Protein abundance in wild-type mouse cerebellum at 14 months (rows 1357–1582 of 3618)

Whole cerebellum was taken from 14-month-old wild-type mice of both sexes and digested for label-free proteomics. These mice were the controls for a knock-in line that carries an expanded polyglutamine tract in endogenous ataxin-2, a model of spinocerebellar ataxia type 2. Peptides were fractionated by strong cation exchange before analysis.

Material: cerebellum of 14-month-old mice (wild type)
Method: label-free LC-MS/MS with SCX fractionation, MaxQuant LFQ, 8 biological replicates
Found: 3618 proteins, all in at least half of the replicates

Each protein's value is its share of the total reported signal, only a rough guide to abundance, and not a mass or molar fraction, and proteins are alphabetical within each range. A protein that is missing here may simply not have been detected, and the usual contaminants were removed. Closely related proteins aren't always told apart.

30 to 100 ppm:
{"gene": "Aamdc", "protein id": "Q8R0P4", "protein": "Mth938 domain-containing protein"}
{"gene": "Abr", "protein id": "Q5SSL4", "protein": "Active breakpoint cluster region-related protein"}
{"gene": "Acadm", "protein id": "P45952", "protein": "Medium-chain specific acyl-CoA dehydrogenase, mitochondrial"}
{"gene": "Acin1", "protein id": "Q9JIX8", "protein": "Apoptotic chromatin condensation inducer in the nucleus"}
{"gene": "Acot9/Acot10", "protein id": "Q9R0X4", "protein": "Acyl-coenzyme A thioesterase 9, mitochondrial"}
{"gene": "Acp1", "protein id": "Q9D358", "protein": "Low molecular weight phosphotyrosine protein phosphatase"}
{"gene": "Actr10", "protein id": "Q9QZB7", "protein": "Actin-related protein 10"}
{"gene": "Adap1", "protein id": "E9PY16", "protein": "ArfGAP with dual PH domains 1"}
{"gene": "Adsl", "protein id": "P54822", "protein": "Adenylosuccinate lyase"}
{"gene": "Adss2", "protein id": "P46664", "protein": "Adenylosuccinate synthetase isozyme 2"}
{"gene": "Afg3l2", "protein id": "Q8JZQ2", "protein": "Mitochondrial inner membrane m-AAA protease component AFG3L2"}
{"gene": "Anln", "protein id": "Q8K298", "protein": "Anillin"}
{"gene": "Ap2s1", "protein id": "P62743", "protein": "AP-2 complex subunit sigma"}
{"gene": "Ap3d1", "protein id": "O54774", "protein": "AP-3 complex subunit delta-1"}
{"gene": "Ap3m2", "protein id": "Q8R2R9", "protein": "AP-3 complex subunit mu-2"}
{"gene": "Appl1", "protein id": "Q8K3H0", "protein": "DCC-interacting protein 13-alpha"}
{"gene": "Appl2", "protein id": "Q8K3G9", "protein": "DCC-interacting protein 13-beta"}
{"gene": "Arf5", "protein id": "P84084", "protein": "ADP-ribosylation factor 5"}
{"gene": "Arl8a", "protein id": "Q8VEH3", "protein": "ADP-ribosylation factor-like protein 8A"}
{"gene": "Arrb1", "protein id": "Q8BWG8", "protein": "Beta-arrestin-1"}
{"gene": "Asph", "protein id": "Q8BSY0", "protein": "Aspartyl/asparaginyl beta-hydroxylase"}
{"gene": "Atad1", "protein id": "Q9D5T0", "protein": "Outer mitochondrial transmembrane helix translocase"}
{"gene": "Atg3", "protein id": "Q9CPX6", "protein": "Ubiquitin-like-conjugating enzyme ATG3"}
{"gene": "Atl2", "protein id": "Q6PA06", "protein": "Atlastin-2"}
{"gene": "Atp2b4", "protein id": "F7AAP4", "protein": "Calcium-transporting ATPase"}
{"gene": "Atxn10", "protein id": "P28658", "protein": "Ataxin-10"}
{"gene": "Bag3", "protein id": "Q9JLV1", "protein": "BAG family molecular chaperone regulator 3"}
{"gene": "Cacnb4", "protein id": "Q8R0S4", "protein": "Voltage-dependent L-type calcium channel subunit beta-4"}
{"gene": "Camk2a", "protein id": "P11798", "protein": "Calcium/calmodulin-dependent protein kinase type II subunit alpha"}
{"gene": "Capn2", "protein id": "O08529", "protein": "Calpain-2 catalytic subunit"}
{"gene": "Carhsp1", "protein id": "Q9CR86", "protein": "Calcium-regulated heat stable protein 1"}
{"gene": "Cavin1", "protein id": "O54724", "protein": "Caveolae-associated protein 1"}
{"gene": "Cdh2", "protein id": "P15116", "protein": "Cadherin-2"}
{"gene": "Cdkn1b", "protein id": "P46414", "protein": "Cyclin-dependent kinase inhibitor 1B"}
{"gene": "Cds2", "protein id": "Q99L43", "protein": "Phosphatidate cytidylyltransferase 2"}
{"gene": "Celf2", "protein id": "Q9Z0H4", "protein": "CUGBP Elav-like family member 2"}
{"gene": "Cep170", "protein id": "Q6A065", "protein": "Centrosomal protein of 170 kDa"}
{"gene": "Clint1", "protein id": "Q99KN9", "protein": "Clathrin interactor 1"}
{"gene": "Clpp", "protein id": "O88696", "protein": "ATP-dependent Clp protease proteolytic subunit, mitochondrial"}
{"gene": "Cnn3", "protein id": "Q9DAW9", "protein": "Calponin-3"}
{"gene": "Cntnap1", "protein id": "O54991", "protein": "Contactin-associated protein 1"}
{"gene": "Copz1", "protein id": "P61924", "protein": "Coatomer subunit zeta-1"}
{"gene": "Cp", "protein id": "Q61147", "protein": "Ceruloplasmin"}
{"gene": "Cps1", "protein id": "Q8C196", "protein": "Carbamoyl-phosphate synthase [ammonia], mitochondrial"}
{"gene": "Cpsf6", "protein id": "Q6NVF9", "protein": "Cleavage and polyadenylation specificity factor subunit 6"}
{"gene": "Crkl", "protein id": "P47941", "protein": "Crk-like protein"}
{"gene": "Csnk2a1", "protein id": "Q60737", "protein": "Casein kinase II subunit alpha"}
{"gene": "Ctnna1", "protein id": "P26231", "protein": "Catenin alpha-1"}
{"gene": "Ctnnd2", "protein id": "O35927", "protein": "Catenin delta-2"}
{"gene": "Ctsl", "protein id": "P06797", "protein": "Procathepsin L"}
{"gene": "Cttnbp2", "protein id": "B9EJA2", "protein": "Cortactin-binding protein 2"}
{"gene": "Dag1", "protein id": "Q62165", "protein": "Dystroglycan 1"}
{"gene": "Dao", "protein id": "P18894", "protein": "D-amino-acid oxidase"}
{"gene": "Dctn4", "protein id": "Q8CBY8", "protein": "Dynactin subunit 4"}
{"gene": "Ddb1", "protein id": "Q3U1J4", "protein": "DNA damage-binding protein 1"}
{"gene": "Ddx19a", "protein id": "Q61655", "protein": "ATP-dependent RNA helicase DDX19A"}
{"gene": "Dhx15", "protein id": "O35286", "protein": "ATP-dependent RNA helicase DHX15"}
{"gene": "Dip2b", "protein id": "Q3UH60", "protein": "Disco-interacting protein 2 homolog B"}
{"gene": "Dnajb2", "protein id": "Q9QYI5", "protein": "DnaJ homolog subfamily B member 2"}
{"gene": "Dnajb6", "protein id": "O54946", "protein": "DnaJ homolog subfamily B member 6"}
{"gene": "Dnpep", "protein id": "Q9Z2W0", "protein": "Aspartyl aminopeptidase"}
{"gene": "Dusp15", "protein id": "Q8R4V2", "protein": "Dual specificity protein phosphatase 15"}
{"gene": "Dync1li2", "protein id": "Q6PDL0", "protein": "Cytoplasmic dynein 1 light intermediate chain 2"}
{"gene": "Eci2", "protein id": "Q9WUR2", "protein": "Enoyl-CoA delta isomerase 2"}
{"gene": "Ecpas", "protein id": "Q6PDI5", "protein": "Proteasome adapter and scaffold protein ECM29"}
{"gene": "Eif4g3", "protein id": "A0A0R4J112", "protein": "Eukaryotic translation initiation factor 4 gamma, 3"}
{"gene": "Eif5", "protein id": "P59325", "protein": "Eukaryotic translation initiation factor 5"}
{"gene": "Elavl4", "protein id": "Q61701", "protein": "ELAV-like protein 4"}
{"gene": "Emd", "protein id": "O08579", "protein": "Emerin"}
{"gene": "Eno3", "protein id": "P21550", "protein": "Beta-enolase"}
{"gene": "Enpp6", "protein id": "Q8BGN3", "protein": "Glycerophosphocholine cholinephosphodiesterase ENPP6"}
{"gene": "Epn2", "protein id": "Q8CHU3", "protein": "Epsin-2"}
{"gene": "Eps15", "protein id": "P42567", "protein": "Epidermal growth factor receptor substrate 15"}
{"gene": "Ewsr1", "protein id": "Q61545", "protein": "RNA-binding protein EWS"}
{"gene": "Fkbp8", "protein id": "O35465", "protein": "Peptidyl-prolyl cis-trans isomerase FKBP8"}
{"gene": "G3bp2", "protein id": "P97379", "protein": "Ras GTPase-activating protein-binding protein 2"}
{"gene": "Gabra1", "protein id": "P62812", "protein": "Gamma-aminobutyric acid receptor subunit alpha-1"}
{"gene": "Get3", "protein id": "O54984", "protein": "ATPase GET3"}
{"gene": "Glyr1", "protein id": "Q922P9", "protein": "Cytokine-like nuclear factor N-PAC"}
{"gene": "Gna11", "protein id": "P21278", "protein": "Guanine nucleotide-binding protein subunit alpha-11"}
{"gene": "Gng12", "protein id": "Q9DAS9", "protein": "Guanine nucleotide-binding protein G(I)/G(S)/G(O) subunit gamma-12"}
{"gene": "Gprc5b", "protein id": "Q923Z0", "protein": "G-protein coupled receptor family C group 5 member B"}
{"gene": "Gsk3a", "protein id": "Q2NL51", "protein": "Glycogen synthase kinase-3 alpha"}
{"gene": "Gspt1", "protein id": "Q8R050", "protein": "Eukaryotic peptide chain release factor GTP-binding subunit ERF3A"}
{"gene": "Gyg1", "protein id": "Q9R062", "protein": "Glycogenin-1"}
{"gene": "H2ac21", "protein id": "Q64522", "protein": "Histone H2A type 2-B"}
{"gene": "Hcn2", "protein id": "O88703", "protein": "Potassium/sodium hyperpolarization-activated cyclic nucleotide-gated channel 2"}
{"gene": "Hmox2", "protein id": "O70252", "protein": "Heme oxygenase 2"}
{"gene": "Hpca", "protein id": "P84075", "protein": "Neuron-specific calcium-binding protein hippocalcin"}
{"gene": "Hsbp1", "protein id": "Q9CQZ1", "protein": "Heat shock factor-binding protein 1"}
{"gene": "Hsd17b8", "protein id": "P50171", "protein": "(3R)-3-hydroxyacyl-CoA dehydrogenase"}
{"gene": "Hspb1", "protein id": "P14602", "protein": "Heat shock protein beta-1"}
{"gene": "Iars1", "protein id": "Q8BU30", "protein": "Isoleucine--tRNA ligase, cytoplasmic"}
{"gene": "Igkv5-39", "protein id": "A0A075B5M7", "protein": "Immunoglobulin kappa variable 5-39"}
{"gene": "Impact", "protein id": "O55091", "protein": "Protein IMPACT"}
{"gene": "Itpa", "protein id": "Q9D892", "protein": "Inosine triphosphate pyrophosphatase"}
{"gene": "Itpka", "protein id": "Q8R071", "protein": "Inositol-trisphosphate 3-kinase A"}
{"gene": "Kif21a", "protein id": "Q9QXL2", "protein": "Kinesin-like protein KIF21A"}
{"gene": "Kif5b", "protein id": "Q61768", "protein": "Kinesin-1 heavy chain"}
{"gene": "Klc1", "protein id": "O88447", "protein": "Kinesin light chain 1"}
{"gene": "Klc2", "protein id": "O88448", "protein": "Kinesin light chain 2"}
{"gene": "Lama4", "protein id": "P97927", "protein": "Laminin subunit alpha-4"}
{"gene": "Lamp1", "protein id": "P11438", "protein": "Lysosome-associated membrane glycoprotein 1"}
{"gene": "Lamtor5", "protein id": "Q9D1L9", "protein": "Ragulator complex protein LAMTOR5"}
{"gene": "Llgl1", "protein id": "Q80Y17", "protein": "Lethal(2) giant larvae protein homolog 1"}
{"gene": "Lrp1", "protein id": "Q91ZX7", "protein": "Prolow-density lipoprotein receptor-related protein 1"}
{"gene": "Lrpprc", "protein id": "Q6PB66", "protein": "Leucine-rich PPR motif-containing protein, mitochondrial"}
{"gene": "Lypla1", "protein id": "P97823", "protein": "Acyl-protein thioesterase 1"}
{"gene": "Map2k4", "protein id": "P47809", "protein": "Dual specificity mitogen-activated protein kinase kinase 4"}
{"gene": "Marcksl1", "protein id": "P28667", "protein": "MARCKS-related protein"}
{"gene": "Mccc1", "protein id": "Q99MR8", "protein": "Methylcrotonoyl-CoA carboxylase subunit alpha, mitochondrial"}
{"gene": "Mlf2", "protein id": "Q99KX1", "protein": "Myeloid leukemia factor 2"}
{"gene": "Mprip", "protein id": "Q5SWZ5", "protein": "Myosin phosphatase Rho-interacting protein"}
{"gene": "Mras", "protein id": "O08989", "protein": "Ras-related protein M-Ras"}
{"gene": "Mrpl12", "protein id": "Q9DB15", "protein": "Large ribosomal subunit protein bL12m"}
{"gene": "Msra", "protein id": "Q9D6Y7", "protein": "Mitochondrial peptide methionine sulfoxide reductase"}
{"gene": "Mtarc2", "protein id": "Q922Q1", "protein": "Mitochondrial amidoxime reducing component 2"}
{"gene": "Mtch1", "protein id": "Q791T5", "protein": "Mitochondrial carrier homolog 1"}
{"gene": "Mtdh", "protein id": "Q80WJ7", "protein": "Protein LYRIC"}
{"gene": "Mthfd1l", "protein id": "Q3V3R1", "protein": "Monofunctional C1-tetrahydrofolate synthase, mitochondrial"}
{"gene": "Mtx1", "protein id": "P47802", "protein": "Metaxin-1"}
{"gene": "Nadk2", "protein id": "Q8C5H8", "protein": "NAD kinase 2, mitochondrial"}
{"gene": "Nampt", "protein id": "Q99KQ4", "protein": "Nicotinamide phosphoribosyltransferase"}
{"gene": "Nars1", "protein id": "Q8BP47", "protein": "Asparagine--tRNA ligase, cytoplasmic"}
{"gene": "Nbea", "protein id": "Q9EPN1", "protein": "Neurobeachin"}
{"gene": "Ncald", "protein id": "Q91X97", "protein": "Neurocalcin-delta"}
{"gene": "Nckap1", "protein id": "P28660", "protein": "Nck-associated protein 1"}
{"gene": "Ncoa5", "protein id": "Q91W39", "protein": "Nuclear receptor coactivator 5"}
{"gene": "Nedd4", "protein id": "P46935", "protein": "E3 ubiquitin-protein ligase NEDD4"}
{"gene": "Nfu1", "protein id": "Q9QZ23", "protein": "NFU1 iron-sulfur cluster scaffold homolog, mitochondrial"}
{"gene": "Nrxn1", "protein id": "Q9CS84", "protein": "Neurexin-1"}
{"gene": "Nt5c", "protein id": "Q9JM14", "protein": "5'(3')-deoxyribonucleotidase, cytosolic type"}
{"gene": "Nucks1", "protein id": "Q80XU3", "protein": "Nuclear ubiquitous casein and cyclin-dependent kinase substrate 1"}
{"gene": "Oga", "protein id": "Q9EQQ9", "protein": "Protein O-GlcNAcase"}
{"gene": "Opcml", "protein id": "Q6DFY2", "protein": "Opioid binding protein/cell adhesion molecule-like"}
{"gene": "Osbpl8", "protein id": "B9EJ86", "protein": "Oxysterol-binding protein-related protein 8"}
{"gene": "P06330", "protein id": "P06330", "protein": "Ig heavy chain V region AC38 205.12"}
{"gene": "Pcca", "protein id": "Q91ZA3", "protein": "Propionyl-CoA carboxylase alpha chain, mitochondrial"}
{"gene": "Pdcd10", "protein id": "Q8VE70", "protein": "Programmed cell death protein 10"}
{"gene": "Pdcd6", "protein id": "P12815", "protein": "Programmed cell death protein 6"}
{"gene": "Pdk2", "protein id": "Q9JK42", "protein": "[Pyruvate dehydrogenase (acetyl-transferring)] kinase isozyme 2, mitochondrial"}
{"gene": "Pdk3", "protein id": "Q922H2", "protein": "[Pyruvate dehydrogenase (acetyl-transferring)] kinase isozyme 3, mitochondrial"}
{"gene": "Pfdn1", "protein id": "Q9CWM4", "protein": "Prefoldin subunit 1"}
{"gene": "Pfdn2", "protein id": "O70591", "protein": "Prefoldin subunit 2"}
{"gene": "Pitpnm1", "protein id": "O35954", "protein": "Membrane-associated phosphatidylinositol transfer protein 1"}
{"gene": "Plcb3", "protein id": "P51432", "protein": "1-phosphatidylinositol 4,5-bisphosphate phosphodiesterase beta-3"}
{"gene": "Plin3", "protein id": "Q9DBG5", "protein": "Perilipin-3"}
{"gene": "Ppp1r17", "protein id": "Q9Z2E4", "protein": "Protein phosphatase 1 regulatory subunit 17"}
{"gene": "Ppp2r5d", "protein id": "Q91V89", "protein": "Serine/threonine-protein phosphatase 2A 56 kDa regulatory subunit"}
{"gene": "Prkca", "protein id": "P20444", "protein": "Protein kinase C alpha type"}
{"gene": "Prpf8", "protein id": "Q99PV0", "protein": "Pre-mRNA-processing-splicing factor 8"}
{"gene": "Prxl2b", "protein id": "Q9DB60", "protein": "Prostamide/prostaglandin F synthase"}
{"gene": "Psmb7", "protein id": "P70195", "protein": "Proteasome subunit beta type-7"}
{"gene": "Psmc1", "protein id": "P62192", "protein": "26S proteasome regulatory subunit 4"}
{"gene": "Psmd12", "protein id": "Q9D8W5", "protein": "26S proteasome non-ATPase regulatory subunit 12"}
{"gene": "Psmd6", "protein id": "Q99JI4", "protein": "26S proteasome non-ATPase regulatory subunit 6"}
{"gene": "Pycr3", "protein id": "Q9DCC4", "protein": "Pyrroline-5-carboxylate reductase 3"}
{"gene": "Q8C3W1", "protein id": "Q8C3W1", "protein": "Uncharacterized protein C1orf198 homolog"}
{"gene": "Rab5a", "protein id": "Q9CQD1", "protein": "Ras-related protein Rab-5A"}
{"gene": "Rab6b", "protein id": "P61294", "protein": "Ras-related protein Rab-6B"}
{"gene": "Rangap1", "protein id": "P46061", "protein": "Ran GTPase-activating protein 1"}
{"gene": "Rap1gap", "protein id": "A2ALS5", "protein": "Rap1 GTPase-activating protein 1"}
{"gene": "Reep5", "protein id": "G3X8R0", "protein": "Receptor expression-enhancing protein"}
{"gene": "Rgs6", "protein id": "Q9Z2H2", "protein": "Regulator of G-protein signaling 6"}
{"gene": "Rheb", "protein id": "Q921J2", "protein": "GTP-binding protein Rheb"}
{"gene": "Rhob", "protein id": "P62746", "protein": "Rho-related GTP-binding protein RhoB"}
{"gene": "Rhot1", "protein id": "Q8BG51", "protein": "Mitochondrial Rho GTPase 1"}
{"gene": "Rims1", "protein id": "Q99NE5", "protein": "Regulating synaptic membrane exocytosis protein 1"}
{"gene": "Rpl30", "protein id": "P62889", "protein": "Large ribosomal subunit protein eL30"}
{"gene": "Rpl38", "protein id": "Q9JJI8", "protein": "Large ribosomal subunit protein eL38"}
{"gene": "Rps15", "protein id": "P62843", "protein": "Small ribosomal subunit protein uS19"}
{"gene": "Rps15a", "protein id": "P62245", "protein": "Small ribosomal subunit protein uS8"}
{"gene": "Rps27", "protein id": "Q6ZWU9", "protein": "Small ribosomal subunit protein eS27"}
{"gene": "Rps7", "protein id": "P62082", "protein": "Small ribosomal subunit protein eS7"}
{"gene": "Ruvbl2", "protein id": "Q9WTM5", "protein": "RuvB-like 2"}
{"gene": "Scg2", "protein id": "Q03517", "protein": "Secretogranin-2"}
{"gene": "Scn2a", "protein id": "B1AWN6", "protein": "Sodium channel protein type 2 subunit alpha"}
{"gene": "Scrn3", "protein id": "Q3TMH2", "protein": "Secernin-3"}
{"gene": "Selenom", "protein id": "Q8VHC3", "protein": "Selenoprotein M"}
{"gene": "Serbp1", "protein id": "Q9CY58", "protein": "SERPINE1 mRNA-binding protein 1"}
{"gene": "Sf3b1", "protein id": "Q99NB9", "protein": "Splicing factor 3B subunit 1"}
{"gene": "Sgip1", "protein id": "Q8VD37", "protein": "SH3-containing GRB2-like protein 3-interacting protein 1"}
{"gene": "Sh3gl1", "protein id": "Q62419", "protein": "Endophilin-A2"}
{"gene": "Shank2", "protein id": "D3Z5K8", "protein": "SH3 and multiple ankyrin repeat domains 2"}
{"gene": "Skic8", "protein id": "Q9ERF3", "protein": "Superkiller complex protein 8"}
{"gene": "Slc1a6", "protein id": "O35544", "protein": "Excitatory amino acid transporter 4"}
{"gene": "Slc25a13", "protein id": "Q9QXX4", "protein": "Electrogenic aspartate/glutamate antiporter SLC25A13, mitochondrial"}
{"gene": "Slc25a18", "protein id": "Q9DB41", "protein": "Mitochondrial glutamate carrier 2"}
{"gene": "Snap47", "protein id": "Q8R570", "protein": "Synaptosomal-associated protein 47"}
{"gene": "Snrnp70", "protein id": "Q62376", "protein": "U1 small nuclear ribonucleoprotein 70 kDa"}
{"gene": "Snrpa1", "protein id": "P57784", "protein": "U2 small nuclear ribonucleoprotein A'"}
{"gene": "Snrpe", "protein id": "P62305", "protein": "Small nuclear ribonucleoprotein E"}
{"gene": "Snx12", "protein id": "O70493", "protein": "Sorting nexin-12"}
{"gene": "Snx2", "protein id": "Q9CWK8", "protein": "Sorting nexin-2"}
{"gene": "Snx5", "protein id": "Q9D8U8", "protein": "Sorting nexin-5"}
{"gene": "Spag7", "protein id": "Q7TNE3", "protein": "Sperm-associated antigen 7"}
{"gene": "Sptbn4", "protein id": "E9PX29", "protein": "Spectrin beta chain"}
{"gene": "Srprb", "protein id": "P47758", "protein": "Signal recognition particle receptor subunit beta"}
{"gene": "Srrm2", "protein id": "Q8BTI8", "protein": "Serine/arginine repetitive matrix protein 2"}
{"gene": "Synpr", "protein id": "Q8BGN8", "protein": "Synaptoporin"}
{"gene": "Syt7", "protein id": "Q9R0N7", "protein": "Synaptotagmin-7"}
{"gene": "Tagln2", "protein id": "Q9WVA4", "protein": "Transgelin-2"}
{"gene": "Tbc1d10b", "protein id": "Q8BHL3", "protein": "TBC1 domain family member 10B"}
{"gene": "Tbcb", "protein id": "Q9D1E6", "protein": "Tubulin-folding cofactor B"}
{"gene": "Thop1", "protein id": "Q8C1A5", "protein": "Thimet oligopeptidase"}
{"gene": "Thrap3", "protein id": "Q569Z6", "protein": "Thyroid hormone receptor-associated protein 3"}
{"gene": "Tmem163", "protein id": "Q8C996", "protein": "Transmembrane protein 163"}
{"gene": "Tmem30a", "protein id": "Q8VEK0", "protein": "Cell cycle control protein 50A"}
{"gene": "Tmod1", "protein id": "P49813", "protein": "Tropomodulin-1"}
{"gene": "Tpr", "protein id": "F6ZDS4", "protein": "Nucleoprotein TPR"}
{"gene": "Tra2b", "protein id": "P62996", "protein": "Transformer-2 protein homolog beta"}
{"gene": "Trappc3", "protein id": "O55013", "protein": "Trafficking protein particle complex subunit 3"}
{"gene": "Trnt1", "protein id": "Q8K1J6", "protein": "CCA tRNA nucleotidyltransferase 1, mitochondrial"}
{"gene": "Txndc5", "protein id": "Q91W90", "protein": "Thioredoxin domain-containing protein 5"}
{"gene": "U2surp", "protein id": "Q6NV83", "protein": "U2 snRNP-associated SURP motif-containing protein"}
{"gene": "Ube2i", "protein id": "P63280", "protein": "SUMO-conjugating enzyme UBC9"}
{"gene": "Ube2k", "protein id": "P61087", "protein": "Ubiquitin-conjugating enzyme E2 K"}
{"gene": "Vac14", "protein id": "Q80WQ2", "protein": "Protein VAC14 homolog"}
{"gene": "Vps4a", "protein id": "Q8VEJ9", "protein": "Vacuolar protein sorting-associated protein 4A"}
{"gene": "Vti1b", "protein id": "O88384", "protein": "Vesicle transport through interaction with t-SNAREs homolog 1B"}
{"gene": "Wac", "protein id": "Q924H7", "protein": "WW domain-containing adapter protein with coiled-coil"}
{"gene": "Wdr37", "protein id": "Q8CBE3", "protein": "WD repeat-containing protein 37"}
{"gene": "Ybx1", "protein id": "P62960", "protein": "Y-box-binding protein 1"}
{"gene": "Yes1", "protein id": "Q04736", "protein": "Tyrosine-protein kinase Yes"}
{"gene": "Znrd2", "protein id": "P56873", "protein": "Protein ZNRD2"}
{"gene": "Zyx", "protein id": "Q62523", "protein": "Zyxin"}